# Anion-transporting ATPase-like domain-containing protein (OsJ_08363), Oryza sativa [B9F2Z5]

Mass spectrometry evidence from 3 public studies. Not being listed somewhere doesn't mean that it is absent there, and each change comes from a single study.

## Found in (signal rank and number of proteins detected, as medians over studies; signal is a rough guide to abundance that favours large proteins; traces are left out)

- seed; rank 1400 of 6000 (1 study)
- leaf; rank 2800 of 7800 (3 studies, 2400 to 2900)

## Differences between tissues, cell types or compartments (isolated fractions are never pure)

- Oryza sativa | seed vs leaf | 2x higher (n=3)